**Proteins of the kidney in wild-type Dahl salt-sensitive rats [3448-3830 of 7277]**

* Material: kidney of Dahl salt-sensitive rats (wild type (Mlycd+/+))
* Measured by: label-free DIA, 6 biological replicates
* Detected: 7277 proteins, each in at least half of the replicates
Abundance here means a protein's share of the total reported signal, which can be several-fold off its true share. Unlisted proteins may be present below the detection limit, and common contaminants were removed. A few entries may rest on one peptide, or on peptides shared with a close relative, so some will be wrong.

CD2 antigen cytoplasmic tail-binding protein 2 (Cd2bp2): 16 ppm; Serum paraoxonase/arylesterase 2 (Pon2): 16 ppm; Programmed cell death protein 4 (Pdcd4): 16 ppm; DNA ligase (Lig3): 16 ppm; DNA damage-regulated autophagy modulator protein 2 (Dram2): 16 ppm; Small ribosomal subunit protein uS7m (Mrps7): 16 ppm; WD40 repeat-containing protein SMU1 (Smu1): 16 ppm; Iron-sulfur cluster assembly 1 homolog, mitochondrial (Isca1): 16 ppm; MAP kinase-activated protein kinase 3 (Mapkapk3): 16 ppm; Serine--tRNA ligase, mitochondrial (Sars2): 16 ppm; Ras-related protein Rab-28 (Rab28): 16 ppm; Peptidyl-prolyl cis-trans isomerase FKBP8 (Fkbp8): 16 ppm; Mitofusin-1 (Mfn1): 16 ppm; Thioredoxin domain-containing protein 9 (Txndc9): 16 ppm; C-terminal-binding protein 2 (Ctbp2): 16 ppm; Hyccin PI4KA lipid kinase complex subunit 2 (Hycc2): 16 ppm; Alanine--tRNA ligase, mitochondrial (Aars2): 16 ppm; Ragulator complex protein LAMTOR1 (Lamtor1): 16 ppm; LYR motif-containing protein 1 (Lyrm1): 16 ppm; Thymidine kinase 2, mitochondrial (Tk2): 16 ppm; Nucleolar transcription factor 1 (Ubtf): 16 ppm; DIS3-like exonuclease 2 (Dis3l2): 16 ppm; Pirin (Pir): 16 ppm; RNA-binding protein 10 (Rbm10): 16 ppm; Growth arrest-specific protein 2 (Gas2): 16 ppm; Caskin-2 (Caskin2): 16 ppm; NADP-retinol dehydrogenase (Rdh11): 16 ppm.
Arylsulfatase A (Arsa): 16 ppm; A0A1W2Q645: 16 ppm; Vesicle transport through interaction with t-SNAREs homolog 1B (Vti1b): 16 ppm; Mitochondrial ubiquitin ligase activator of NFKB 1 (Mul1): 16 ppm; Protein phosphatase 1 regulatory subunit 12A (Ppp1r12a): 16 ppm; CGG triplet repeat binding protein 1 (Cggbp1): 16 ppm; CCR4-NOT transcription complex, subunit 2 (Cnot2): 16 ppm; Q5U2Z4: 16 ppm; Cyclin-dependent kinase 5 (Cdk5): 16 ppm; Phosphoinositide-3-kinase adaptor protein 1 (Pik3ap1): 16 ppm; Ribosome biogenesis protein BOP1 (Bop1): 16 ppm; Mitochondrial adenyl nucleotide antiporter SLC25A23 (Slc25a23): 16 ppm; Programmed cell death protein 2 (Pdcd2): 16 ppm; Glutathione S-transferase Mu 7 (Gstm7): 16 ppm; RILP-like protein 2 (Rilpl2): 16 ppm; Q3ZAU6: 16 ppm; Tankyrase 1 binding protein 1 (Tnks1bp1): 16 ppm; B5DF74: 16 ppm; Casein kinase I isoform gamma-3 (Csnk1g3): 16 ppm; G protein nucleolar 3 like (Gnl3l): 16 ppm; Anaphase-promoting complex subunit 13 (Anapc13): 16 ppm; Peptidyl-prolyl cis-trans isomerase (Ppil1): 16 ppm; Elongation factor Ts, mitochondrial (Tsfm): 16 ppm; DENN domain containing 4C (Dennd4c): 16 ppm; Parafibromin (Cdc73): 16 ppm; GH3 domain containing (Ghdc): 16 ppm; A0A8I6AGS3: 16 ppm.
Corticosteroid-binding globulin (Serpina6): 15 ppm; WD repeat-containing protein 18 (Wdr18): 15 ppm; Protein BUD31 homolog (Bud31): 15 ppm; Serine/threonine-protein kinase 25 (Stk25): 15 ppm; Collagen alpha-1(XI) chain (Col11a1): 15 ppm; Endophilin-B2 (Sh3glb2): 15 ppm; Cysteine and glycine-rich protein 2 (Csrp2): 15 ppm; Ras GTPase-activating protein 2 (Rasa2): 15 ppm; Ribonucleoside-diphosphate reductase (Rrm1): 15 ppm; Oxysterol-binding protein (Osbpl3): 15 ppm; RWD domain-containing protein 1 (Rwdd1): 15 ppm; SMEK homolog 1 (Ppp4r3a): 15 ppm; Sine oculis-binding protein homolog (Sobp): 15 ppm, seen in 5 of 6; Trafficking protein particle complex subunit 9 (Trappc9): 15 ppm; GTPase KRas (Kras): 15 ppm; Ig lambda-2 chain C region (P20767): 15 ppm; Type I iodothyronine deiodinase (Dio1): 15 ppm; RILP-like protein 1 (Rilpl1): 15 ppm; NEDD4-like E3 ubiquitin-protein ligase WWP1 (Wwp1): 15 ppm; Transcription initiation factor IIA subunit 1 (Gtf2a1): 15 ppm; Upstream-binding protein 1 (Ubp1): 15 ppm; Huntingtin interacting protein 1 (Hip1): 15 ppm; Mitochondrial inner membrane m-AAA protease component paraplegin (Spg7): 15 ppm; Trafficking protein particle complex subunit 10 (Trappc10): 15 ppm; Thioredoxin, mitochondrial (Txn2): 15 ppm; La ribonucleoprotein 1, translational regulator (Larp1): 15 ppm; ATP-dependent Clp protease proteolytic subunit (Clpp): 15 ppm.
Serine/threonine-protein phosphatase 2A 56 kDa regulatory subunit (Ppp2r5e): 15 ppm; Leucine rich melanocyte differentiation associated (Lrmda): 15 ppm; Rano class II histocompatibility antigen, B alpha chain (RT1-Ba): 15 ppm; tRNA-dihydrouridine(47) synthase [NAD(P)(+)]-like (Dus3l): 15 ppm; Tumor suppressor candidate 3 (Tusc3): 15 ppm, seen in 5 of 6; 2',5'-phosphodiesterase 12 (Pde12): 15 ppm; Transcription initiation factor IIB (Gtf2b): 15 ppm; non-specific serine/threonine protein kinase (Srpk2): 15 ppm; Mannose-binding protein A (Mbl1): 15 ppm; Protein O-glucosyltransferase 1 (Poglut1): 15 ppm; Methionine aminopeptidase (Metap1): 15 ppm; Large ribosomal subunit protein uL22m (Mrpl22): 15 ppm; Patatin-like phospholipase domain containing 6 (Pnpla6): 15 ppm; Paxillin (Pxn): 15 ppm; Transmembrane protein 214 (Tmem214): 15 ppm; RGD1563224 protein (Tmem65): 15 ppm; COMM domain containing 8 (Commd8): 15 ppm; Mitochondrial poly(A) polymerase (Mtpap): 15 ppm; Family with sequence similarity 98, member C (Fam98c): 15 ppm; Actin related protein 10 (Actr10): 15 ppm; Protein IMPACT (Impact): 15 ppm; Glutathione peroxidase (Gpx8): 15 ppm, seen in 5 of 6; Peroxisomal membrane protein PEX16 (Pex16): 15 ppm; Vascular cell adhesion protein 1 (Vcam1): 15 ppm; Serine/threonine-protein kinase PAK 1 (Pak1): 15 ppm; KN motif and ankyrin repeat domains 1 (Kank1): 15 ppm; Solute carrier family 12 member 2 (Slc12a2): 15 ppm.
Metastasis-associated protein MTA1 (Mta1): 15 ppm; Galectin-3-binding protein (Lgals3bp): 15 ppm; Exosome complex component MTR3 (Exosc6): 15 ppm; Cleavage and polyadenylation specific factor 1 (Cpsf1): 15 ppm; Dynein, axonemal, assembly factor 5 (Dnaaf5): 15 ppm; B2GUZ6: 15 ppm; D3ZEH6: 15 ppm; Inactive phospholipase C-like protein 1 (Plcl1): 15 ppm; Cytoplasmic linker associated protein 1 (Clasp1): 15 ppm; Eukaryotic translation initiation factor 4 gamma, 3 (Eif4g3): 15 ppm; Synaptosomal-associated protein 29 (Snap29): 15 ppm; RAC-beta serine/threonine-protein kinase (Akt2): 15 ppm; carbonic anhydrase (Car15): 15 ppm; E3 ubiquitin-protein ligase AMFR (Amfr): 15 ppm; Placenta associated 9 (Plac9): 15 ppm; GRIP and coiled-coil domain-containing protein 2 (Gcc2): 15 ppm; Copper-transporting ATPase 1 (Atp7a): 15 ppm; Phospholipid scramblase 3 (Plscr3): 15 ppm; Protein S100-A1 (S100a1): 15 ppm; Tyrosine-protein phosphatase non-receptor type 1 (Ptpn1): 15 ppm; ribonucleoside-diphosphate reductase (Rrm2b): 15 ppm; non-specific serine/threonine protein kinase (Pak4): 15 ppm; Cysteine and glycine-rich protein 1 (Csrp1): 15 ppm; Serine/threonine-protein phosphatase 4 catalytic subunit (Ppp4c): 15 ppm; Rho guanine nucleotide exchange factor 7 (Arhgef7): 15 ppm; CDK5 regulatory subunit-associated protein 3 (Cdk5rap3): 15 ppm; COMM domain containing 4 (Commd4): 15 ppm.
Distal membrane arm assembly component 1 (Dmac1): 15 ppm; Pinin (Pnn): 15 ppm; Carboxylic ester hydrolase (Ces2h): 15 ppm; Nicotinamide-nucleotide adenylyltransferase (Nmnat1): 15 ppm; RNA helicase (Dhx58): 15 ppm; Transcription factor BTF3 (Btf3l4): 15 ppm; A0A0G2K0I6: 15 ppm; Neuronal membrane glycoprotein M6-a (Gpm6a): 15 ppm; Cleavage and polyadenylation specific factor 3 (Cpsf3): 15 ppm; E3 ubiquitin-protein ligase (Hectd1): 15 ppm; FUN14 domain-containing protein 1 (Fundc1): 15 ppm; Monocarboxylate transporter 10 (Slc16a10): 15 ppm; TBC1 domain family member 1 (Tbc1d1): 15 ppm; Syntenin-1 (Sdcbp): 15 ppm; Ribosomal L1 domain-containing protein 1 (Rsl1d1): 15 ppm; Ena/VASP-like protein (Evl): 15 ppm; Inner nuclear membrane protein Man1 (Lemd3): 15 ppm; Glypican-1 (Gpc1): 15 ppm; Ribosome-releasing factor 2, mitochondrial (Gfm2): 15 ppm; Actinin alpha 2 (Actn2): 15 ppm; REST corepressor 1 (Rcor1): 15 ppm; Golgi SNAP receptor complex member 1 (Gosr1): 15 ppm; Family with sequence similarity 185, member A (Fam185a): 15 ppm; Heat shock 70 kDa protein 14 (Hspa14): 15 ppm; Ataxin-10 (Atxn10): 14 ppm; Galactose-1-phosphate uridylyltransferase (Galt): 14 ppm; RNA polymerase-associated protein CTR9 homolog (Ctr9): 14 ppm.
Q3T1J4: 14 ppm; Paired amphipathic helix protein Sin3a (Sin3a): 14 ppm; Heat shock factor-binding protein 1 (Hsbp1): 14 ppm; Ankyrin repeat domain-containing protein 17 (Ankrd17): 14 ppm; Zinc finger FYVE domain-containing protein 16 (Zfyve16): 14 ppm; Paralemmin-1 (Palm): 14 ppm; Myeloid differentiation primary response protein MyD88 (Myd88): 14 ppm; GDP-mannose 4,6 dehydratase (Gmds): 14 ppm; Phosphatidylinositol 3-kinase catalytic subunit type 3 (Pik3c3): 14 ppm; Protein rogdi homolog (Rogdi): 14 ppm; Transferrin receptor protein 1 (Tfrc): 14 ppm; Geranylgeranyl transferase type-2 subunit beta (Rabggtb): 14 ppm; Rab proteins geranylgeranyltransferase component A 1 (Chm): 14 ppm; Transcription factor BTF3 (Btf3): 14 ppm; Complement C5 (C5): 14 ppm; Coiled-coil domain-containing protein 25 (Ccdc25): 14 ppm; WW domain-binding protein 2 (Wbp2): 14 ppm; Cold-inducible RNA-binding protein (Cirbp): 14 ppm; Formin homology 2 domain containing 1 (Fhod1): 14 ppm; VPS39 subunit of HOPS complex (Vps39): 14 ppm; Very low-density lipoprotein receptor (Vldlr): 14 ppm; RNA demethylase ALKBH5 (Alkbh5): 14 ppm; Thiamine-triphosphatase (Thtpa): 14 ppm, seen in 5 of 6; Protein TANC1 (Tanc1): 14 ppm; Enoyl-CoA hydratase domain-containing protein 3, mitochondrial (Echdc3): 14 ppm; Mitochondrial import receptor subunit TOM20 homolog (Tomm20): 14 ppm; mRNA export factor (Rae1): 14 ppm.
ATP-binding cassette sub-family C member 3 (Abcc3): 14 ppm; Acyl-CoA-binding domain-containing protein 5 (Acbd5): 14 ppm; Solute carrier family 15 member 4 (Slc15a4): 14 ppm; Neuropilin-1 (Nrp1): 14 ppm; Serine/threonine-protein kinase A-Raf (Araf): 14 ppm; Rho guanine nucleotide exchange factor 28 (Arhgef28): 14 ppm; RAD50-interacting protein 1 (Rint1): 14 ppm; 5', 3'-nucleotidase, cytosolic (Nt5c): 14 ppm; Zinc finger CCHC domain-containing protein 8 (Zcchc8): 14 ppm; Mitogen-activated protein kinase kinase kinase kinase (Map4k5): 14 ppm; A0A8I5ZU99: 14 ppm; Tyrosine-protein phosphatase non-receptor type 12 (Ptpn12): 14 ppm; Phospholipase ABHD3 (Abhd3): 14 ppm; Uncharacterized protein C6orf136 homolog (Q6MG12): 14 ppm; WD repeat domain 11 (Wdr11): 14 ppm; Conserved oligomeric Golgi complex subunit 3 (Cog3): 14 ppm; Uridine diphosphate glucose pyrophosphatase NUDT14 (Nudt14): 14 ppm; Germinal-center associated nuclear protein (Mcm3ap): 14 ppm; Nucleotide exchange factor SIL1 (Sil1): 14 ppm; Cleavage and polyadenylation specificity factor subunit 2 (Cpsf2): 14 ppm; WD repeat domain phosphoinositide-interacting protein 3 (Wdr45b): 14 ppm; Nuclear ubiquitous casein and cyclin-dependent kinase substrate 1 (Nucks1): 14 ppm; Symplekin scaffold protein (Sympk): 14 ppm; Lipoyl synthase, mitochondrial (Lias): 14 ppm; E2 ubiquitin-conjugating enzyme (Ube2e3): 14 ppm; Solute carrier family 25 member 16 (Slc25a16): 14 ppm; A0A0G2JY02: 14 ppm.
Protein S100-G (S100g): 14 ppm; Small ribosomal subunit protein uS10m (Mrps10): 14 ppm; Presenilin-1 (Psen1): 14 ppm; Poly(ADP-ribose) glycohydrolase (Parg): 14 ppm; Platelet-activating factor acetylhydrolase IB subunit alpha1 (Pafah1b3): 14 ppm; RNA binding motif protein 6 (Rbm6): 14 ppm; ATP-binding cassette sub-family C member 6 (Abcc6): 14 ppm; SET binding factor 1 (Sbf1): 14 ppm; Protein kinase C alpha type (Prkca): 14 ppm; N-terminal kinase-like protein (Scyl1): 14 ppm; CST complex subunit CTC1 (Ctc1): 14 ppm; Ribosomal protein S6 kinase alpha-1 (Rps6ka1): 14 ppm; RUN and FYVE domain containing 2 (Rufy2): 14 ppm; Q3MID4: 14 ppm; A0A8I6A9Z8: 14 ppm; Uroporphyrinogen III synthase (Uros): 14 ppm; phosphatidylinositol-3,5-bisphosphate 3-phosphatase (Mtmr1): 14 ppm; Acyl-CoA-binding domain-containing protein 4 (Acbd4): 14 ppm; Uncharacterized protein C6orf47 homolog (G4): 14 ppm; Kinesin-like protein KIF21A (Kif21a): 14 ppm; Protein phosphatase Mn(2+)-dependent 1K (Ppm1k): 14 ppm; Ubiquitin-conjugating enzyme E2 H (Ube2h): 14 ppm; Golgin subfamily A member 4 (Golga4): 14 ppm; Iron-sulfur cluster co-chaperone protein HscB (Hscb): 14 ppm; Kinase D-interacting substrate of 220 kDa (Kidins220): 14 ppm; Glucosidase, alpha; neutral C (Ganc): 14 ppm; B2RYJ2: 14 ppm.
RAB guanine nucleotide exchange factor 1 (Rabgef1): 14 ppm; Dihydroxyacetone phosphate acyltransferase (Gnpat): 14 ppm; THO complex subunit 7 (Thoc7): 14 ppm; Zinc finger, MYND-type containing 8 (Zmynd8): 14 ppm; Poly(A) polymerase (Papola): 14 ppm; ATP-binding cassette sub-family F member 3 (Abcf3): 14 ppm; Phospholipase B-like 1 (Plbd1): 14 ppm; Glycerol-3-phosphate acyltransferase 1, mitochondrial (Gpam): 14 ppm; Integral membrane protein 2B (Itm2b): 14 ppm; Large ribosomal subunit protein mL46 (Mrpl46): 14 ppm; Gastrokine 1 (Gkn1): 14 ppm; A0A8I5ZU75: 14 ppm; Ras-related protein Rab-21 (Rab21): 14 ppm; Valine--tRNA ligase, mitochondrial (Vars2): 14 ppm; Complex I assembly factor TIMMDC1, mitochondrial (Timmdc1): 14 ppm; RNA polymerase II subunit A C-terminal domain phosphatase SSU72 (Ssu72): 14 ppm; RAB24, member RAS oncogene family (Rab24): 14 ppm; Ubiquitin-associated protein 1 (Ubap1): 14 ppm; Aquaporin-2 (Aqp2): 14 ppm; A0A8I5ZRY9: 14 ppm; Metalloreductase STEAP4 (Steap4): 14 ppm; Glycylpeptide N-tetradecanoyltransferase 1 (Nmt1): 14 ppm; Lipid droplet-associated hydrolase (Ldah): 14 ppm; Cytoplasmic protein (Nck2): 14 ppm; Small ribosomal subunit protein uS7 (Rps5): 14 ppm; Tuberin (Tsc2): 14 ppm; non-specific serine/threonine protein kinase (Tp53rkb): 14 ppm.
DDHD domain containing 2 (Ddhd2): 14 ppm; Acetyl-CoA carboxylase 1 (Acaca): 14 ppm; WD repeat domain 53 (Wdr53): 14 ppm; Q5XIM0: 14 ppm; E3 ubiquitin-protein ligase TRIM56 (Trim56): 14 ppm; Glutamyl-tRNA(Gln) amidotransferase subunit B, mitochondrial (Gatb): 14 ppm; NADPH oxidase 2 (Cybb): 14 ppm; Zinc finger CCCH-type containing 7B (Zc3h7b): 14 ppm; Swi5-dependent recombination DNA repair protein 1 homolog (Sfr1): 13 ppm; Phospholipase D2 (Pld2): 13 ppm; Fucose mutarotase (Fuom): 13 ppm; Derlin (Derl1): 13 ppm; Nuclear distribution protein nudE-like 1 (Ndel1): 13 ppm; Antigen peptide transporter 1 (Tap1): 13 ppm; Multiple PDZ domain protein (Mpdz): 13 ppm; Transmembrane protein 252 (Tmem252): 13 ppm; RCC1-like G exchanging factor-like protein (Rcc1l): 13 ppm; Cyclin-dependent kinase 9 (Cdk9): 13 ppm; Kin of IRRE-like protein 1 (Kirrel1): 13 ppm; ATP synthase subunit ATP5MPL, mitochondrial (Atp5mpl): 13 ppm; ATP synthase mitochondrial F1 complex assembly factor 1 (Atpaf1): 13 ppm; Glutamine-dependent NAD(+) synthetase (Nadsyn1): 13 ppm; Rab3 GTPase-activating protein catalytic subunit (Rab3gap1): 13 ppm; Serine/threonine-protein phosphatase 2A 55 kDa regulatory subunit B delta isoform (Ppp2r2d): 13 ppm; Peroxisomal membrane protein PEX13 (Pex13): 13 ppm; Pre-rRNA-processing protein TSR2 homolog (Tsr2): 13 ppm; Sphingomyelin phosphodiesterase 4 (Smpd4): 13 ppm.
Signal recognition particle 14 kDa protein (Srp14): 13 ppm; Damage-control phosphatase ARMT1 (Armt1): 13 ppm; Transcription elongation factor SPT6 (Supt6h): 13 ppm; Diphosphoinositol polyphosphate phosphohydrolase 2 (Nudt4): 13 ppm; Sodium- and chloride-dependent transporter XTRP3 (Slc6a20): 13 ppm; Shootin-1 (Shtn1): 13 ppm; Proteasome subunit alpha type (Psma8): 13 ppm; Formin homology 2 domain containing 3 (Fhod3): 13 ppm; Ribonuclease P/MRP subunit p30 (Rpp30): 13 ppm; D3ZHQ1: 13 ppm; NADH dehydrogenase (ubiquinone) complex I, assembly factor 6 (Ndufaf6): 13 ppm; Leucine-rich repeat-containing protein 1 (Lrrc1): 13 ppm; Heat shock-related 70 kDa protein 2 (Hspa2): 13 ppm; Heparan-alpha-glucosaminide N-acetyltransferase (Hgsnat): 13 ppm; Immunoglobulin superfamily containing leucine-rich repeat protein (Islr): 13 ppm; Proline dehydrogenase (Prodh): 13 ppm; Endoplasmic reticulum-Golgi intermediate compartment protein (Ergic2): 13 ppm; YTH domain-containing protein 1 (Ythdc1): 13 ppm; Urokinase-type plasminogen activator (Plau): 13 ppm; Periplakin (Ppl): 13 ppm; Protein kinase C and casein kinase substrate in neurons 3 (Pacsin3): 13 ppm; Sec1 family domain containing 2 (Scfd2): 13 ppm; Q5PQT5: 13 ppm; F7EUG6: 13 ppm; Q62797: 13 ppm; Transmembrane protein 135 (Tmem135): 13 ppm; Large ribosomal subunit protein mL64 (Gadd45gip1): 13 ppm.
Cathepsin E (Ctse): 13 ppm; Glycogen [starch] synthase, muscle (Gys1): 13 ppm; AarF domain containing kinase 5 (Adck5): 13 ppm; Complement C8 alpha chain (C8a): 13 ppm; Inhibitor of nuclear factor kappa-B kinase subunit alpha (Chuk): 13 ppm; Carboxypeptidase B2 (Cpb2): 13 ppm; Erlin-1 (Erlin1): 13 ppm; Disco-interacting protein 2 homolog C (Dip2c): 13 ppm; U4/U6 small nuclear ribonucleoprotein Prp4 (Prpf4): 13 ppm; NudC domain-containing protein 1 (Nudcd1): 13 ppm; Adenosine 3'-phospho 5'-phosphosulfate transporter 1 (Slc35b2): 13 ppm; Similar to human chromosome 8 open reading frame 33 (C7h8orf33): 13 ppm; Uveal autoantigen with coiled-coil domains and ankyrin repeats (Uaca): 13 ppm; Beta-2-glycoprotein 1 (Apoh): 13 ppm; Serine/threonine-protein phosphatase 1 regulatory subunit 10 (Ppp1r10): 13 ppm; Nexilin (Nexn): 13 ppm; WASH complex subunit 3 (Washc3): 13 ppm; Myosin regulatory light chain 2, ventricular/cardiac muscle isoform (Myl2): 13 ppm; Arginyl-tRNA--protein transferase 1 (Ate1): 13 ppm; Prenylcysteine oxidase 1 (Pcyox1): 13 ppm; Ral GTPase-activating protein subunit beta (Ralgapb): 13 ppm; Peroxisomal membrane protein 2 (Pxmp2): 13 ppm; Collagen alpha-1(I) chain (Col1a1): 13 ppm; PDCD10 and GCKIII kinases-associated protein 1 (Pgcka1): 13 ppm; G-patch domain and KOW motifs-containing protein (Gpkow): 13 ppm; F7F5P9: 13 ppm; Serine and arginine repetitive matrix 1 (Srrm1): 13 ppm.
Vacuolar protein sorting-associated protein 41 homolog (Vps41): 13 ppm; GTP-binding protein 4 (Gtpbp4): 13 ppm; Iron-sulfur cluster transfer protein NUBPL (Nubpl): 13 ppm; Immunoglobulin V-set domain-containing protein (ENSRNOG00000070109): 13 ppm; Hephaestin (Heph): 13 ppm; Translation initiation factor eIF2B subunit delta (Eif2b4): 13 ppm; Glucocorticoid modulatory element-binding protein 2 (Gmeb2): 13 ppm, seen in 5 of 6; Homer protein homolog 3 (Homer3): 13 ppm; Arf-GAP with coiled-coil, ANK repeat and PH domain-containing protein 2 (Acap2): 13 ppm; 3-phosphoinositide-dependent protein kinase 1 (Pdpk1): 13 ppm; von Willebrand factor A domain-containing protein 1 (Vwa1): 13 ppm; Cdc42-interacting protein 4 (Trip10): 13 ppm; Double-strand break repair protein MRE11 (Mre11): 13 ppm; Ubiquinol-cytochrome-c reductase complex assembly factor 2 (Uqcc2): 13 ppm; Chondroitin sulfate proteoglycan 4 (Cspg4): 13 ppm; Protein O-glucosyltransferase 3 (Poglut3): 13 ppm; Exosome complex component RRP45 (Exosc9): 13 ppm; Transmembrane emp24 domain-containing protein 5 (Tmed5): 13 ppm; Parvalbumin alpha (Pvalb): 13 ppm; GTP binding elongation factor GUF1 (Guf1): 13 ppm; Alpha-crystallin B chain (Cryab): 13 ppm; Protein strawberry notch homolog 1 (Sbno1): 13 ppm; 1-phosphatidylinositol 4,5-bisphosphate phosphodiesterase gamma-1 (Plcg1): 13 ppm; Protein GPR107 (Gpr107): 13 ppm; Inositol 1,4,5-trisphosphate-gated calcium channel ITPR2 (Itpr2): 13 ppm; Mapk-regulated corepressor-interacting protein 1 (Mcrip1): 13 ppm; Fascin (Fscn1): 13 ppm.
Transmembrane protein 126A (Tmem126a): 13 ppm; ADP-ribosylation factor 4 (Arf4): 13 ppm; RNA-binding protein Luc7-like (Luc7l2): 13 ppm; ADP-ribosylation factor-like protein 2 (Arl2): 13 ppm; LanC-like protein 2 (Lancl2): 13 ppm.